**YJL068C (S-formylglutathione hydrolase) in Saccharomyces cerevisiae [P40363]**

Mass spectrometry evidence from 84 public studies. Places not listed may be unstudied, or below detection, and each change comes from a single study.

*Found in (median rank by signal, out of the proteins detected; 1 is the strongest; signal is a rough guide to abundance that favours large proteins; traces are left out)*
  colonies: rank 730 of 2500 (1 study)
  meiotic cells: rank 790 of 2600 (1 study)
  cultured cells: rank 1000 of 3100 (77 studies, middle half 780 to 1400)

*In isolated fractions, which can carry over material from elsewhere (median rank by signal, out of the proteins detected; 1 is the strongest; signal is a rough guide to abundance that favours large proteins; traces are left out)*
  cultured cells, soluble fraction: rank 520 of 2700 (1 study)
  cultured cells, vacuoles: rank 520 of 2000 (1 study)

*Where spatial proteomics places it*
  cytosol: yeast cells

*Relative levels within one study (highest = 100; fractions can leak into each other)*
  fractions of cultured cells: whole 100, crude membranes 15, ER membranes, Rtn1 immunoisolation 14, carbonate-washed membranes 13

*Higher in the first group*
  wild-type Saccharomyces cerevisiae cells grown in SCD medium | tunicamycin (4 h) vs untreated | 2.4-fold (n=4)
  wild-type Saccharomyces cerevisiae cells grown in SCD medium | tunicamycin (4 h) vs untreated, in rpn4 deletion cells | 1.7-fold (n=4)
  Saccharomyces cerevisiae cells | 37 °C for 60 min vs 25 °C, wild type | 2.4-fold (n=2)
  Saccharomyces cerevisiae cells | 37 °C for 60 min vs 25 °C, Hsf1-depleted Msn2/4-deleted cells | 7.3-fold (n=3)
  Saccharomyces cerevisiae cells | Hsf1 depletion with Msn2/Msn4 deletion vs wild type, at 37 °C for 60 min | 3.5-fold (n=3)
  Saccharomyces cerevisiae anchor-away strain cells | 42 °C for 30 min vs 25 °C, Hsf1-depleted Msn2/4-deleted cells | 3.8-fold (n=3)
  sucrose gradient fractions of formaldehyde-crosslinked cytoplasmic extracts from Saccharomyces cerevisiae BY4741 cells | 0.45 mM H2O2 (15 min) vs untreated, monosome fraction | 15-fold (n=4)
  sucrose gradient fractions of formaldehyde-crosslinked cytoplasmic extracts from Saccharomyces cerevisiae BY4741 cells | 10 mM 3-AT (15 min) vs untreated, monosome fraction | 12-fold (n=4)
  diploid SK1 budding yeast cells | 10 h vs 0 h in sporulation medium | 1.7-fold (n=3)
  Saccharomyces cerevisiae BY4741 cells grown in YPD | 41°C for 4 h vs 25°C, in wild-type | 1.5-fold (n=3)
  whole-cell homogenate of Saccharomyces cerevisiae (strain SSY122) cells grown in SCD medium | 8 mM DTT (2 h) vs untreated | 1.8-fold (n=3)
  whole-cell homogenate of Saccharomyces cerevisiae (strain SSY122) cells grown in SCD medium | 2 ug/ml tunicamycin (3 h) vs untreated | 1.9-fold (n=3)
  Saccharomyces cerevisiae cells | ethanol vs glucose as carbon source, wild type | 2.2-fold (n=4)
  haploid Saccharomyces cerevisiae cells grown in SCD medium | prior heat shock vs no heat shock, 1 h glucose starvation | 2.4-fold (n=4)
  haploid Saccharomyces cerevisiae cells grown in SCD medium | prior heat shock vs no heat shock, 20 h glucose starvation | 2.6-fold (n=4)
  mitochondria isolated from Saccharomyces cerevisiae YPH499 cells | 37 °C vs 23 °C in wild type | 2.3-fold (n=4)

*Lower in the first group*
  Saccharomyces cerevisiae bioethanol strain Ethanol Red grown in anaerobic glucose-limited chemostats | 12 °C vs 30 °C | 2.7-fold (n=3)
  Saccharomyces cerevisiae cells | 2 h recovery vs YPE growth, wild type | 1.7-fold (n=3)

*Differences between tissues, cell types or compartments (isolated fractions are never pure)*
  Saccharomyces cerevisiae cells expressing Elo3 bait grown in SCD complete medium | Elo3-isolated ER membranes vs whole cell lysate | 6-fold lower (n=3)
  Saccharomyces cerevisiae cells expressing Rtn1 bait grown in SCD complete medium | Rtn1-isolated ER membranes vs whole cell lysate | 5.1-fold lower (n=3)